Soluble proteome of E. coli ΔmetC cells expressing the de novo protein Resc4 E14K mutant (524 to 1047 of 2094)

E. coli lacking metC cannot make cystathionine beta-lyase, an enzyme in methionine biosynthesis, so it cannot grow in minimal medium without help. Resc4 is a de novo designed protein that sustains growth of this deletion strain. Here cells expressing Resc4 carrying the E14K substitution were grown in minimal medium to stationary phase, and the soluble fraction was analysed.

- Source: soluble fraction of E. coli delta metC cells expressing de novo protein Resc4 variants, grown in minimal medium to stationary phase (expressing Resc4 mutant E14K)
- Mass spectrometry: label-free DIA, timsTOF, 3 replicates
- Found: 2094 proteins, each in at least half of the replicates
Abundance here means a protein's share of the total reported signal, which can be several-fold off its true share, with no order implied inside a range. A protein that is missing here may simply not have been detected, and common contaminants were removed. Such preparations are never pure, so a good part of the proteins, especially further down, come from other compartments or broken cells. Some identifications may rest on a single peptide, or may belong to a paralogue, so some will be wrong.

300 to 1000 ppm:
Gene	Protein id	Description
ahr	P27250	Aldehyde reductase Ahr
argB	P0A6C8	Acetylglutamate kinase
argC	P11446	N-acetyl-gamma-glutamyl-phosphate reductase
bioD1	P13000	ATP-dependent dethiobiotin synthetase BioD 1
cirA	P17315	Colicin I receptor
clpX	P0A6H1	ATP-dependent Clp protease ATP-binding subunit ClpX
cysH	P17854	Phosphoadenosine 5'-phosphosulfate reductase
cysM	P16703	Cysteine synthase B
dcyD	P76316	D-cysteine desulfhydrase
dld	P06149	Quinone-dependent D-lactate dehydrogenase
dut	P06968	Deoxyuridine 5'-triphosphate nucleotidohydrolase
fumC	P05042	Fumarate hydratase class II
glmU	P0ACC7	Bifunctional protein GlmU
gloA	P0AC81	Lactoylglutathione lyase
gltB	P09831	Glutamate synthase [NADPH] large chain
hslO	P0A6Y5	33 kDa chaperonin
ilvN	P0ADF8	Acetolactate synthase isozyme 1 small subunit
mgsA	P0A731	Methylglyoxal synthase
minE	P0A734	Cell division topological specificity factor
mlaC	P0ADV7	Intermembrane phospholipid transport system binding protein MlaC
nusB	P0A780	Transcription antitermination protein NusB
pdxJ	P0A794	Pyridoxine 5'-phosphate synthase
polA	P00582	DNA polymerase I
ppiA	P0AFL3	Peptidyl-prolyl cis-trans isomerase A
prmB	P39199	Ribosomal protein uL3 glutamine methyltransferase
pyrG	P0A7E5	CTP synthase
rfbA	P37744	Glucose-1-phosphate thymidylyltransferase 1
rpsN	P0AG59	Small ribosomal subunit protein uS14
rsmH	P60390	Ribosomal RNA small subunit methyltransferase H
seqA	P0AFY8	Negative modulator of initiation of replication
slyA	P0A8W2	Transcriptional regulator SlyA
sra	P68191	Stationary-phase-induced ribosome-associated protein
sufE	P76194	Cysteine desulfuration protein SufE
thiF	P30138	Sulfur carrier protein ThiS adenylyltransferase
trmJ	P0AE01	tRNA (cytidine/uridine-2'-O-)-methyltransferase TrmJ
xthA	P09030	Exodeoxyribonuclease III
yajL	Q46948	Protein/nucleic acid deglycase 3
yajO	P77735	1-deoxyxylulose-5-phosphate synthase YajO
ybeD	P0A8J4	UPF0250 protein YbeD
yciT	P76034	Uncharacterized HTH-type transcriptional regulator YciT
ydcF	P34209	Protein YdcF
ydhF	P76187	Oxidoreductase YdhF
yehZ	P33362	Glycine betaine-binding protein YehZ
yejL	P0AD24	UPF0352 protein YejL
ygeA	P03813	Broad specificity amino-acid racemase YgeA
yhhX	P46853	Uncharacterized oxidoreductase YhhX
yidA	P0A8Y5	Sugar phosphatase YidA
ymdB	P0A8D6	O-acetyl-ADP-ribose deacetylase
ynhG	P76193	Probable L,D-transpeptidase YnhG
yobA	P0AA57	Protein YobA
zapA	P0ADS2	Cell division protein ZapA

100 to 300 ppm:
Symbol	Accession	Protein
acrA	P0AE06	Multidrug efflux pump subunit AcrA
agaR	P0ACK2	Putative aga operon transcriptional repressor
agp	P19926	Glucose-1-phosphatase
alaC	P77434	Glutamate-pyruvate aminotransferase AlaC
allE	P75713	(S)-ureidoglycine aminohydrolase
allR	P0ACN4	HTH-type transcriptional repressor AllR
anmK	P77570	Anhydro-N-acetylmuramic acid kinase
ansA	P0A962	L-asparaginase 1
aphA	P0AE22	Class B acid phosphatase
argA	P0A6C5	Amino-acid acetyltransferase
argE	P23908	Acetylornithine deacetylase
argF	P06960	Ornithine carbamoyltransferase subunit F
argI	P04391	Ornithine carbamoyltransferase subunit I
argP	P0A8S1	HTH-type transcriptional regulator ArgP
aroE	P15770	Shikimate dehydrogenase (NADP(+))
aroH	P00887	Phospho-2-dehydro-3-deoxyheptonate aldolase, Trp-sensitive
artP	P0AAF6	Arginine transport ATP-binding protein ArtP
asnA	P00963	Aspartate--ammonia ligase
atpF	P0ABA0	ATP synthase subunit b
atpG	P0ABA6	ATP synthase gamma chain
atpH	P0ABA4	ATP synthase subunit delta
avtA	P09053	Valine--pyruvate aminotransferase
baeR	P69228	Transcriptional regulatory protein BaeR
bepA	P66948	Beta-barrel assembly-enhancing protease
bglX	P33363	Periplasmic beta-glucosidase
bioA	P12995	Adenosylmethionine-8-amino-7-oxononanoate aminotransferase
bioB	P12996	Biotin synthase
btuR	P0A9H5	Corrinoid adenosyltransferase
cdd	P0ABF6	Cytidine deaminase
chrR	P0AGE6	Quinone reductase
clpA	P0ABH9	ATP-dependent Clp protease ATP-binding subunit ClpA
cmk	P0A6I0	Cytidylate kinase
coaA	P0A6I3	Pantothenate kinase
coaBC	P0ABQ0	Coenzyme A biosynthesis bifunctional protein CoaBC
codA	P25524	Cytosine deaminase
copA	Q59385	Copper-exporting P-type ATPase
corC	P0AE78	Magnesium and cobalt efflux protein CorC
cpdB	P08331	2',3'-cyclic-nucleotide 2'-phosphodiesterase/3'-nucleotidase
creA	P0AE91	Protein CreA
cspA	P0A9X9	Cold shock protein CspA
cspE	P0A972	Cold shock-like protein CspE
curA	P76113	NADPH-dependent curcumin reductase
cutC	P67826	PF03932 family protein CutC
cydA	P0ABJ9	Cytochrome bd-I ubiquinol oxidase subunit 1
cyoA	P0ABJ1	Cytochrome bo(3) ubiquinol oxidase subunit 2
cysB	P0A9F3	HTH-type transcriptional regulator CysB
cysC	P0A6J1	Adenylyl-sulfate kinase
cysD	P21156	Sulfate adenylyltransferase subunit 2
cysE	P0A9D4	Serine acetyltransferase
cysI	P17846	Sulfite reductase [NADPH] hemoprotein beta-component
cysN	P23845	Sulfate adenylyltransferase subunit 1
dacC	P08506	D-alanyl-D-alanine carboxypeptidase DacC
dadA	P0A6J5	D-amino acid dehydrogenase
dadX	P29012	Alanine racemase, catabolic
damX	P11557	Cell division protein DamX
dapB	P04036	4-hydroxy-tetrahydrodipicolinate reductase
dapE	P0AED7	Succinyl-diaminopimelate desuccinylase
dapF	P0A6K1	Diaminopimelate epimerase
darP	P0A8X0	Dual-action ribosomal maturation protein DarP
dcd	P28248	dCTP deaminase
dcrB	P0AEE1	Inner membrane lipoprotein DcrB
ddlB	P07862	D-alanine--D-alanine ligase B
deaD	P0A9P6	ATP-dependent RNA helicase DeaD
def	P0A6K3	Peptide deformylase
deoA	P07650	Thymidine phosphorylase
der	P0A6P5	GTPase Der
dhaK	P76015	PEP-dependent dihydroxyacetone kinase, dihydroxyacetone-binding subunit DhaK
dhaL	P76014	PEP-dependent dihydroxyacetone kinase, ADP-binding subunit DhaL
dhaM	P37349	PEP-dependent dihydroxyacetone kinase, phosphoryl donor subunit DhaM
dnaJ	P08622	Chaperone protein DnaJ
dnaN	P0A988	Beta sliding clamp
dnaX	P06710	DNA polymerase III subunit tau
dolP	P64596	Outer membrane lipoprotein DolP
dsbC	P0AEG6	Thiol:disulfide interchange protein DsbC
dtd	P0A6M4	D-aminoacyl-tRNA deacylase
dusA	P32695	tRNA-dihydrouridine(20/20a) synthase
elbB	P0ABU5	Glyoxalase ElbB
entE	P10378	Enterobactin synthase component E
entH	P0A8Y8	Proofreading thioesterase EntH
erpA	P0ACC3	Iron-sulfur cluster insertion protein ErpA
eutL	P76541	Bacterial microcompartment shell protein EutL
fabY	P0ADQ2	Probable acyltransferase FabY
fadR	P0A8V6	Fatty acid metabolism regulator protein
fbaB	P0A991	Fructose-bisphosphate aldolase class 1
fbp	P0A993	Fructose-1,6-bisphosphatase class 1
fepA	P05825	Ferrienterobactin receptor
fepB	P0AEL6	Ferric enterobactin-binding periplasmic protein FepB
fes	P13039	Iron(III) enterobactin esterase
fic	P20605	Probable protein adenylyltransferase Fic
fimC	P31697	Chaperone protein FimC
fkpB	P0AEM0	FKBP-type 16 kDa peptidyl-prolyl cis-trans isomerase
fldA	P61949	Flavodoxin 1
fnr	P0A9E5	Fumarate and nitrate reduction regulatory protein
folA	P0ABQ4	Dihydrofolate reductase
folP	P0AC13	Dihydropteroate synthase
fpr	P28861	Flavodoxin/ferredoxin--NADP reductase
frmA	P25437	S-(hydroxymethyl)glutathione dehydrogenase
frmR	P0AAP3	Transcriptional repressor FrmR
frsA	P04335	Esterase FrsA
ftsH	P0AAI3	ATP-dependent zinc metalloprotease FtsH
ftsP	P26648	Cell division protein FtsP
ftsY	P10121	Signal recognition particle receptor FtsY
fumA	P0AC33	Fumarate hydratase class I, aerobic
gadB	P69910	Glutamate decarboxylase beta
gatA	P69828	PTS system galactitol-specific EIIA component
gatZ	P0C8J8	D-tagatose-1,6-bisphosphate aldolase subunit GatZ
gcvR	P0A9I3	Glycine cleavage system transcriptional repressor
glcB	P37330	Malate synthase G
glf	P37747	UDP-galactopyranose mutase
glgA	P0A6U8	Glycogen synthase
glgB	P07762	1,4-alpha-glucan branching enzyme GlgB
glpK	P0A6F3	Glycerol kinase
glpQ	P09394	Glycerophosphodiester phosphodiesterase, periplasmic
glrR	P0AFU4	Transcriptional regulatory protein GlrR
gltD	P09832	Glutamate synthase [NADPH] small chain
gmk	P60546	Guanylate kinase
gnsA	P0AC92	Protein GnsA
gpmB	P0A7A2	Probable phosphoglycerate mutase GpmB
gpr	Q46851	L-glyceraldehyde 3-phosphate reductase
gpsA	P0A6S7	Glycerol-3-phosphate dehydrogenase [NAD(P)+]
grcA	P68066	Autonomous glycyl radical cofactor
gshA	P0A6W9	Glutamate--cysteine ligase
gss	P0AES0	Bifunctional glutathionylspermidine synthetase/amidase
gyrB	P0AES6	DNA gyrase subunit B
hemB	P0ACB2	Delta-aminolevulinic acid dehydratase
hemC	P06983	Porphobilinogen deaminase
hemE	P29680	Uroporphyrinogen decarboxylase
hemL	P23893	Glutamate-1-semialdehyde 2,1-aminomutase
hisI	P06989	Histidine biosynthesis bifunctional protein HisIE
hldE	P76658	Bifunctional protein HldE
hpt	P0A9M2	Hypoxanthine phosphoribosyltransferase
hscA	P0A6Z1	Chaperone protein HscA
hslU	P0A6H5	ATP-dependent protease ATPase subunit HslU
hxpA	P77625	Hexitol phosphatase A
iaaA	P37595	Isoaspartyl peptidase
ibaG	P0A9W6	Acid stress protein IbaG
ibpA	P0C054	Small heat shock protein IbpA
ilvA	P04968	L-threonine dehydratase biosynthetic IlvA
ilvD	P05791	Dihydroxy-acid dehydratase
ilvI	P00893	Acetolactate synthase isozyme 3 large subunit
iscA	P0AAC8	Iron-binding protein IscA
iscR	P0AGK8	HTH-type transcriptional regulator IscR
ispA	P22939	Farnesyl diphosphate synthase
ispB	P0AD57	Octaprenyl diphosphate synthase
ispG	P62620	4-hydroxy-3-methylbut-2-en-1-yl diphosphate synthase (flavodoxin)
katE	P21179	Catalase HPII
kbl	P0AB77	2-amino-3-ketobutyrate coenzyme A ligase
kbp	P0ADE6	Potassium binding protein Kbp
kdgK	P37647	2-dehydro-3-deoxygluconokinase
kdgR	P76268	HTH-type transcriptional regulator KdgR
kdsD	P45395	Arabinose 5-phosphate isomerase KdsD
ldcA	P76008	Murein tetrapeptide carboxypeptidase
lexA	P0A7C2	LexA repressor
ligA	P15042	DNA ligase
lipA	P60716	Lipoyl synthase
lpxD	P21645	UDP-3-O-(3-hydroxymyristoyl)glucosamine N-acyltransferase
lysA	P00861	Diaminopimelate decarboxylase
lysU	P0A8N5	Lysine--tRNA ligase, heat inducible
maeA	P26616	NAD-dependent malic enzyme
mak	P23917	Fructokinase
malP	P00490	Maltodextrin phosphorylase
manA	P00946	Mannose-6-phosphate isomerase
manX	P69797	PTS system mannose-specific EIIAB component
mdoD	P40120	Glucans biosynthesis protein D
melA	P06720	Alpha-galactosidase
menB	P0ABU0	1,4-dihydroxy-2-naphthoyl-CoA synthase
menI	P77781	1,4-dihydroxy-2-naphthoyl-CoA hydrolase
metR	P0A9F9	HTH-type transcriptional regulator MetR
mfd	P30958	Transcription-repair-coupling factor
mnmA	P25745	tRNA-specific 2-thiouridylase MnmA
mnmE	P25522	tRNA modification GTPase MnmE
mntR	P0A9F1	Transcriptional regulator MntR
modA	P37329	Molybdate-binding protein ModA
modE	P0A9G8	DNA-binding transcriptional dual regulator ModE
modF	P31060	ABC transporter ATP-binding protein ModF
moeA	P12281	Molybdopterin molybdenumtransferase
mpl	P37773	UDP-N-acetylmuramate--L-alanyl-gamma-D-glutamyl-meso-2,6-diaminoheptandioate ligase
mppA	P77348	Periplasmic murein peptide-binding protein MppA
mqo	P33940	Malate:quinone oxidoreductase
mraZ	P22186	Transcriptional regulator MraZ
mrp	P0AF08	Iron-sulfur cluster carrier protein
msrB	P0A746	Peptide methionine sulfoxide reductase MsrB
msrC	P76270	Free methionine-R-sulfoxide reductase
msyB	P25738	Acidic protein MsyB
mtlA	P00550	PTS system mannitol-specific EIICBA component
mtlD	P09424	Mannitol-1-phosphate 5-dehydrogenase
mug	P0A9H1	G/U mismatch-specific DNA glycosylase
mukB	P22523	Chromosome partition protein MukB
murA	P0A749	UDP-N-acetylglucosamine 1-carboxyvinyltransferase
murB	P08373	UDP-N-acetylenolpyruvoylglucosamine reductase
murC	P17952	UDP-N-acetylmuramate--L-alanine ligase
murD	P14900	UDP-N-acetylmuramoylalanine--D-glutamate ligase
murE	P22188	UDP-N-acetylmuramoyl-L-alanyl-D-glutamate--2,6-diaminopimelate ligase
nadB	P10902	L-aspartate oxidase
nadC	P30011	Nicotinate-nucleotide pyrophosphorylase [carboxylating]
nadK	P0A7B3	NAD kinase
nadR	P27278	Trifunctional NAD biosynthesis/regulator protein NadR
nagA	P0AF18	N-acetylglucosamine-6-phosphate deacetylase
nagB	P0A759	Glucosamine-6-phosphate deaminase
nagC	P0AF20	DNA-binding transcriptional dual regulator NagC
nanQ	P45424	N-acetylneuraminate anomerase NanQ
ndh	P00393	Type II NADH:quinone oxidoreductase
nfsA	P17117	Oxygen-insensitive NADPH nitroreductase
nikR	P0A6Z6	Nickel-responsive regulator
nlpA	P04846	Lipoprotein 28
nnr	P31806	Bifunctional NAD(P)H-hydrate repair enzyme Nnr
nrdA	P00452	Ribonucleoside-diphosphate reductase 1 subunit alpha
nrdB	P69924	Ribonucleoside-diphosphate reductase 1 subunit beta
nrdF	P37146	Ribonucleoside-diphosphate reductase 2 subunit beta
nrdR	P0A8D0	Transcriptional repressor NrdR
nudE	P45799	ADP compounds hydrolase NudE
nudF	Q93K97	ADP-ribose pyrophosphatase
nuoC	P33599	NADH-quinone oxidoreductase subunit C/D
oppD	P76027	Oligopeptide transport ATP-binding protein OppD
oppF	P77737	Oligopeptide transport ATP-binding protein OppF
orn	P0A784	Oligoribonuclease
osmE	P0ADB1	Osmotically-inducible putative lipoprotein OsmE
otsA	P31677	Trehalose-6-phosphate synthase
oxyR	P0ACQ4	DNA-binding transcriptional dual regulator OxyR
panE	P0A9J4	2-dehydropantoate 2-reductase
parC	P0AFI2	DNA topoisomerase 4 subunit A
pckA	P22259	Phosphoenolpyruvate carboxykinase (ATP)
pdhR	P0ACL9	Pyruvate dehydrogenase complex repressor
pdxH	P0AFI7	Pyridoxine/pyridoxamine 5'-phosphate oxidase
pdxI	P25906	Pyridoxine 4-dehydrogenase
pdxK	P40191	Pyridoxine/pyridoxal/pyridoxamine kinase
pncC	P0A6G3	Nicotinamide-nucleotide amidohydrolase PncC
pntA	P07001	NAD(P) transhydrogenase subunit alpha
pntB	P0AB67	NAD(P) transhydrogenase subunit beta
ppiC	P0A9L5	Peptidyl-prolyl cis-trans isomerase C
ppiD	P0ADY1	Periplasmic chaperone PpiD
ppk	P0A7B1	Polyphosphate kinase
ppnN	P0ADR8	Pyrimidine/purine nucleotide 5'-monophosphate nucleosidase
ppsR	P0A8A4	Phosphoenolpyruvate synthase regulatory protein
pqqL	P31828	Probable zinc protease PqqL
prc	P23865	Tail-specific protease
prfC	P0A7I4	Peptide chain release factor RF3
prkB	P0AEX5	Probable phosphoribulokinase
prmA	P0A8T1	Ribosomal protein L11 methyltransferase
proB	P0A7B5	Glutamate 5-kinase
proC	P0A9L8	Pyrroline-5-carboxylate reductase
proP	P0C0L7	Proline/betaine transporter
proQ	P45577	RNA chaperone ProQ
proX	P0AFM2	Glycine betaine/proline betaine-binding periplasmic protein
proXp-y	P64483	Multifunctional Ser/Thr-tRNA deacylase ProXp-y
psiF	P0AFM4	Phosphate starvation-inducible protein PsiF
pspB	P0AFM9	Phage shock protein B
pspC	P0AFN2	Phage shock protein C
pssA	P23830	CDP-diacylglycerol--serine O-phosphatidyltransferase PssA
pth	P0A7D1	Peptidyl-tRNA hydrolase
ptrA	P05458	Protease 3
ptsP	P37177	Phosphoenolpyruvate-dependent phosphotransferase system
purF	P0AG16	Amidophosphoribosyltransferase
purM	P08178	Phosphoribosylformylglycinamidine cyclo-ligase
purN	P08179	Phosphoribosylglycinamide formyltransferase
pxpB	P0AAV4	5-oxoprolinase subunit B
pxpC	P75745	5-oxoprolinase subunit C
pyrF	P08244	Orotidine 5'-phosphate decarboxylase
pyrH	P0A7E9	Uridylate kinase
qorA	P28304	Quinone oxidoreductase 1
qorB	P39315	Quinone oxidoreductase 2
queA	P0A7F9	S-adenosylmethionine:tRNA ribosyltransferase-isomerase
queF	Q46920	NADPH-dependent 7-cyano-7-deazaguanine reductase
rapA	P60240	RNA polymerase-associated protein RapA
rapZ	P0A894	RNase adapter protein RapZ
rarA	P0AAZ4	Replication-associated recombination protein A
rbfA	P0A7G2	30S ribosome-binding factor
rcsB	P0DMC7	Transcriptional regulatory protein RcsB
rcsC	P0DMC5	Sensor histidine kinase RcsC
rep	P09980	ATP-dependent DNA helicase Rep
rfbB	P37759	dTDP-glucose 4,6-dehydratase 1
rfbD	P37760	dTDP-4-dehydrorhamnose reductase
rhlB	P0A8J8	ATP-dependent RNA helicase RhlB
ribA	P0A7I7	GTP cyclohydrolase-2
ribD	P25539	Riboflavin biosynthesis protein RibD
ribF	P0AG40	Bifunctional riboflavin kinase/FMN adenylyltransferase
rimM	P0A7X6	Ribosome maturation factor RimM
rimP	P0A8A8	Ribosome maturation factor RimP
rlmB	P63177	23S rRNA (guanosine-2'-O-)-methyltransferase RlmB
rlmI	P75876	Ribosomal RNA large subunit methyltransferase I
rlmL	P75864	Ribosomal RNA large subunit methyltransferase K/L
rlmM	P0ADR6	Ribosomal RNA large subunit methyltransferase M
rluB	P37765	Ribosomal large subunit pseudouridine synthase B
rluC	P0AA39	Ribosomal large subunit pseudouridine synthase C
rluD	P33643	Ribosomal large subunit pseudouridine synthase D
rna	P21338	Ribonuclease I
rng	P0A9J0	Ribonuclease G
rnpA	P0A7Y8	Ribonuclease P protein component
rob	P0ACI0	Right origin-binding protein
rodZ	P27434	Cytoskeleton protein RodZ
rof	P0AFW8	Protein rof
rpe	P0AG07	Ribulose-phosphate 3-epimerase
rpiB	P37351	Ribose-5-phosphate isomerase B
rpmH	P0A7P5	Large ribosomal subunit protein bL34
rsd	P0AFX4	Regulator of sigma D
rseB	P0AFX9	Sigma-E factor regulatory protein RseB
rsgA	P39286	Small ribosomal subunit biogenesis GTPase RsgA
rsmB	P36929	Ribosomal RNA small subunit methyltransferase B
rsmE	P0AGL7	Ribosomal RNA small subunit methyltransferase E
rsmG	P0A6U5	Ribosomal RNA small subunit methyltransferase G
rstA	P52108	Transcriptional regulatory protein RstA
ruvA	P0A809	Holliday junction branch migration complex subunit RuvA
sbmC	P33012	DNA gyrase inhibitor
sbp	P0AG78	Sulfate-binding protein
sdhA	P0AC41	Succinate dehydrogenase flavoprotein subunit
selA	P0A821	L-seryl-tRNA(Sec) selenium transferase
selB	P14081	Selenocysteine-specific elongation factor
selD	P16456	Selenide, water dikinase
serB	P0AGB0	Phosphoserine phosphatase
sixA	P76502	Phosphohistidine phosphatase SixA
slt	P0AGC3	Soluble lytic murein transglycosylase
speC	P21169	Constitutive ornithine decarboxylase
speD	P0A7F6	S-adenosylmethionine decarboxylase proenzyme
srmB	P21507	ATP-dependent RNA helicase SrmB
sseA	P31142	3-mercaptopyruvate sulfurtransferase
sthA	P27306	Soluble pyridine nucleotide transhydrogenase
stpA	P0ACG1	DNA-binding protein StpA
sufB	P77522	Iron-sulfur cluster assembly protein SufB
sufD	P77689	Iron-sulfur cluster assembly protein SufD
suhB	P0ADG4	Nus factor SuhB
tam	P76145	Trans-aconitate 2-methyltransferase
tcyP	P77529	L-cystine transporter TcyP
tdh	P07913	L-threonine 3-dehydrogenase
tdk	P23331	Thymidine kinase
tehB	P25397	Tellurite methyltransferase
tesB	P0AGG2	Acyl-CoA thioesterase 2
thiI	P77718	tRNA sulfurtransferase
thiL	P0AGG0	Thiamine-monophosphate kinase
thrB	P00547	Homoserine kinase
thyA	P0A884	Thymidylate synthase
tilS	P52097	tRNA(Ile)-lysidine synthase
tmaR	P0A8M6	Pole-localizer protein TmaR
treA	P13482	Periplasmic trehalase
treR	P36673	HTH-type transcriptional regulator TreR
trhP	P76403	tRNA hydroxylation protein P
trmA	P23003	tRNA/tmRNA (uracil-C(5))-methyltransferase
trmB	P0A8I5	tRNA (guanine-N(7)-)-methyltransferase
tsaC	P45748	Threonylcarbamoyl-AMP synthase
tsaE	P0AF67	tRNA threonylcarbamoyladenosine biosynthesis protein TsaE
tsuB	P33014	Putative sulfur carrier protein TsuB
tyrR	P07604	HTH-type transcriptional regulatory protein TyrR
ubiK	Q46868	Ubiquinone biosynthesis accessory factor UbiK
udk	P0A8F4	Uridine kinase
ugpB	P0AG80	sn-glycerol-3-phosphate-binding periplasmic protein UgpB
uhpA	P0AGA6	Transcriptional regulatory protein UhpA
usg	P08390	USG-1 protein
uspF	P37903	Universal stress protein F
uspG	P39177	Universal stress protein UP12
uup	P43672	ATP-binding protein Uup
uvrA	P0A698	UvrABC system protein A
uvrB	P0A8F8	UvrABC system protein B
uvrD	P03018	DNA helicase II
uxuA	P24215	Mannonate dehydratase
wzzB	P76372	Chain length determinant protein
xseB	P0A8G9	Exodeoxyribonuclease 7 small subunit
xynR	P77300	HTH-type transcriptional regulator XynR
yaaA	P0A8I3	DNA-binding and peroxide stress resistance protein YaaA
yaeP	P0A8K5	UPF0253 protein YaeP
yaeR	P52096	Uncharacterized protein YaeR
yafJ	Q47147	Putative glutamine amidotransferase YafJ
yafV	Q47679	Omega-amidase YafV
yaiA	P0AAN5	Uncharacterized protein YaiA
ybaB	P0A8B5	Nucleoid-associated protein YbaB
ybcJ	P0AAS7	Putative RNA-binding protein YbcJ
ybdF	P0AAT2	Uncharacterized protein YbdF
ybdZ	P18393	Enterobactin biosynthesis protein YbdZ
ybeL	P0AAT9	Uncharacterized protein YbeL
ybeY	P0A898	Endoribonuclease YbeY
ybfF	P75736	Esterase YbfF
ybiJ	P0AAX3	Uncharacterized protein YbiJ
ybiT	P0A9U3	Probable ATP-binding protein YbiT
ycaO	P75838	Ribosomal protein S12 methylthiotransferase accessory factor YcaO
ycaR	P0AAZ7	UPF0434 protein YcaR
ycbX	P75863	Uncharacterized protein YcbX
yccJ	P0AB14	Uncharacterized protein YccJ
yccX	P0AB65	Acylphosphatase
ycdY	P75915	Chaperone protein YcdY
yceF	P0A729	7-methyl-GTP pyrophosphatase
yceM	P75931	Putative oxidoreductase YceM
ycgJ	P76001	Uncharacterized protein YcgJ
yciA	P0A8Z0	Acyl-CoA thioester hydrolase YciA
yciK	P31808	Uncharacterized oxidoreductase YciK
yciN	P0AB61	Protein YciN
yciU	P0A8L7	Putative double-stranded DNA mimic protein YciU
ycjY	P76049	Uncharacterized protein YcjY
ydcS	P76108	Bifunctional polyhydroxybutyrate synthase / ABC transporter periplasmic binding protein
ydcY	P64455	Uncharacterized protein YdcY
ydeI	P31130	Uncharacterized protein YdeI
ydeJ	P31131	Protein YdeJ
ydgA	P77804	Protein YdgA
ydgJ	P77376	Uncharacterized oxidoreductase YdgJ
yeaO	P76243	Uncharacterized protein YeaO
yebC	P0A8A0	Probable transcriptional regulatory protein YebC
yebE	P33218	Inner membrane protein YebE
yebF	P33219	Protein YebF
yebY	P64506	Uncharacterized protein YebY
yecA	P0AD05	Uncharacterized protein YecA
yecJ	P0AD10	Uncharacterized protein YecJ
yedP	P76329	Mannosyl-3-phosphoglycerate phosphatase
yeeN	P0A8A2	Probable transcriptional regulatory protein YeeN
yeiG	P33018	S-formylglutathione hydrolase YeiG
yejK	P33920	Nucleoid-associated protein YejK
yfaY	P77808	NMN amidohydrolase-like protein YfaY
yfbR	P76491	5'-deoxynucleotidase YfbR
yfcD	P65556	Uncharacterized Nudix hydrolase YfcD
yfcG	P77526	Disulfide-bond oxidoreductase YfcG
yfcL	P64540	Uncharacterized protein YfcL
yffB	P24178	Protein YffB
yffS	P76550	Uncharacterized protein YffS
yfiH	P33644	Purine nucleoside phosphorylase YfiH
ygaM	P0ADQ7	Uncharacterized protein YgaM
ygfB	P0A8C4	UPF0149 protein YgfB
yggE	P0ADS6	Uncharacterized protein YggE
yggN	P0ADS9	Uncharacterized protein YggN
yggS	P67080	Pyridoxal phosphate homeostasis protein
yghA	P0AG84	Uncharacterized oxidoreductase YghA
ygiC	P0ADT5	Putative acid--amine ligase YgiC
ygiF	P30871	Inorganic triphosphatase
yhaJ	P67660	Probable HTH-type transcriptional regulator YhaJ
yhbS	P63417	Uncharacterized N-acetyltransferase YhbS
yhgF	P46837	Protein YhgF
yhhW	P46852	Quercetin 2,3-dioxygenase
yhjJ	P37648	Protein YhjJ
yibL	P0ADK8	Uncharacterized protein YibL
yibT	Q2M7R5	Uncharacterized protein YibT
yidB	P09996	Uncharacterized protein YidB
yidR	P31455	Uncharacterized protein YidR
yigL	P27848	Pyridoxal phosphate phosphatase YigL
yihX	P0A8Y3	Alpha-D-glucose 1-phosphate phosphatase YihX
yiiM	P32157	Protein YiiM
yjdC	P0ACU7	HTH-type transcriptional regulator YjdC
yjdM	P0AFJ1	Protein YjdM
yjdN	P16681	Protein YjdN
yjeI	P0AF70	Uncharacterized protein YjeI
yjgM	P39337	Uncharacterized N-acetyltransferase YjgM
yjgR	P39342	Uncharacterized protein YjgR
yjhU	P39356	Uncharacterized transcriptional regulator YjhU
yjjV	P39408	Uncharacterized metal-dependent hydrolase YjjV
ykgM	P0A7N1	Large ribosomal subunit protein bL31B
ypfH	P76561	Esterase YpfH
yqcA	P65367	Flavodoxin YqcA
yqfB	P67603	N(4)-acetylcytidine amidohydrolase
yqgE	P0A8W5	UPF0301 protein YqgE
yqhD	Q46856	NADPH-dependent aldehyde reductase YqhD
yqjD	P64581	Uncharacterized protein YqjD
yqjG	P42620	Glutathionyl-hydroquinone reductase YqjG
yrdA	P0A9W9	Protein YrdA
yrdD	P45771	Uncharacterized protein YrdD
ytfQ	P39325	Galactofuranose-binding protein YtfQ

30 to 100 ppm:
Gene	Accession	Name
bamA	P0A940	Outer membrane protein assembly factor BamA
cysG	P0AEA8	Siroheme synthase
dgoR	P31460	Galactonate operon transcriptional repressor
dnaB	P0ACB0	Replicative DNA helicase DnaB
elaA	P0AEH3	Protein ElaA
gsk	P0AEW6	Guanosine-inosine kinase
guaD	P76641	Guanine deaminase
hflK	P0ABC7	Modulator of FtsH protease HflK
hmp	P24232	Flavohemoprotein
holC	P28905	DNA polymerase III subunit chi
lplA	P32099	Lipoate-protein ligase A
malY	P23256	Protein MalY
obgE	P42641	GTPase ObgE/CgtA
psd	P0A8K1	Phosphatidylserine decarboxylase proenzyme
sfsA	P0A823	Sugar fermentation stimulation protein A
ybdK	P77213	Putative glutamate--cysteine ligase 2
yddE	P37757	Uncharacterized isomerase YddE
yfcH	P77775	Epimerase family protein YfcH
yfcZ	P0AD33	UPF0381 protein YfcZ
yfhM	P76578	Alpha-2-macroglobulin
yheO	P64624	Uncharacterized protein YheO
yheS	P63389	Probable ATP-binding protein YheS
yibN	P0AG27	Uncharacterized protein YibN
ysgA	P56262	Putative carboxymethylenebutenolidase